== Equus caballus LMNB2 (Lamin B2) [A0A3Q2HU54] ==

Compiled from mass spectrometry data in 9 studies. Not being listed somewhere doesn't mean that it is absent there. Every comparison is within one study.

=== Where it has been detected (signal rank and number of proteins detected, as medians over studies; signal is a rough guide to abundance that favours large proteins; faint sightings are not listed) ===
* superficial digital flexor tendon — #98 of 4600 (1 study)
* common digital extensor tendon — #110 of 3800 (1 study)
* deep digital flexor tendon — #120 of 3900 (1 study)
* dental pulp — #96 of 880 (1 study)
* articular cartilage — #380 of 3000 (1 study)
* right ventricle — #960 of 4600 (1 study)
* myofibroblasts — #1100 of 3200 (1 study)
* left ventricle — #1400 of 4500 (1 study)
* endometrium — #950 of 2000 (1 study)
* right atrium — #1300 of 3900 (2 studies, 950 to 1700)
* left atrium — #1500 of 3100 (3 studies, 880 to 1700)

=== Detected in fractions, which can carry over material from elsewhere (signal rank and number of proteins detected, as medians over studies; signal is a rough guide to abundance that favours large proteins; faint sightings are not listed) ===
* superficial digital flexor tendon, interfascicular matrix — #54 of 370 (1 study)